**HexCer 18:1;O2/19:0**

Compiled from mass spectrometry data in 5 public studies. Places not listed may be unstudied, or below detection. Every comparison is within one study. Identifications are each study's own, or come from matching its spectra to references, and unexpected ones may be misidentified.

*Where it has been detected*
  basal ganglia (Mus musculus); 2 studies
  medulla (Mus musculus); 2 studies
  midbrain (Mus musculus); 2 studies
  pons (Mus musculus); 2 studies
  thalamus (Mus musculus); 2 studies
  blood plasma (Homo sapiens); 1 study
  superior frontal white matter (Homo sapiens); 1 study
  superior parietal white matter (Homo sapiens); 1 study
  cerebral cortex (Mus musculus); 1 study
  cerebellum (Mus musculus); 1 study
  hippocampus (Mus musculus); 1 study
  hypothalamus (Mus musculus); 1 study
  olfactory bulb (Mus musculus); 1 study
  liver (Mus musculus); 1 study
  liver tumor (Mus musculus); 1 study